Gm20441 – glutathione transferase, Mus musculus

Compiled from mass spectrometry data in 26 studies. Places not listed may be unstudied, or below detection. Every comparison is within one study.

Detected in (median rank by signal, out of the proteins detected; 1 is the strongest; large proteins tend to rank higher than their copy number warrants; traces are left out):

- hypothalamus — rank 530 of 6300 (3 studies, 420 to 1400)
- quadriceps muscle — rank 600 of 4000 (1 study)
- Renca cells — rank 380 of 920 (1 study)
- B16 cells — rank 1400 of 5600 (1 study)
- thoracic aorta — rank 1700 of 7900 (1 study)
- bone marrow inflammatory monocytes — rank 1800 of 6700 (1 study)
- skin fibroblasts — rank 1600 of 5400 (1 study)
- triceps brachii muscle — rank 1000 of 2000 (1 study)
- Ba/F3 cells — rank 1300 of 2900 (1 study)
- bone marrow-derived macrophages — rank 2000 of 6200 (2 studies, 1300 to 2600)
- type II pneumocytes — rank 1000 of 1600 (1 study)
- preosteoclasts — rank 1900 of 5600 (1 study)
- ileum — rank 1700 of 3600 (2 studies, 650 to 2800)
- forepaw — rank 1200 of 1800 (1 study)
- distal colon — rank 2500 of 6000 (1 study)
- proximal colon — rank 2600 of 5900 (1 study)
- peritoneal macrophages — rank 2900 of 6800 (1 study)
- splenic red pulp macrophages — rank 3200 of 6400 (1 study)
- testis — rank 3500 of 5900 (1 study)
- cardiomyocytes — rank 3700 of 5500 (1 study)
- lymph node T cells — rank 4600 of 7000 (1 study)
- embryonic stem cells — rank 5000 of 7200 (1 study)
- fibroblasts — rank 5300 of 7900 (1 study)

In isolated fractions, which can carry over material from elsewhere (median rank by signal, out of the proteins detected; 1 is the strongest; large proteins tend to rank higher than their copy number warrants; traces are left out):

- striatum, synaptosomes — rank 2200 of 7800 (1 study)

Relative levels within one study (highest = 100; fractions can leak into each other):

- cerebellum 100, hippocampus 43, cerebral cortex 42

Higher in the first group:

- preosteoclasts derived from mouse bone marrow cells cultured with M-CSF | RANKL vs no RANKL, both with M-CSF and arginine | 2-fold (n=4)

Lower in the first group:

- kidney of adult mice | unilateral ureteral obstruction vs sham operation | 3.3-fold (n=5)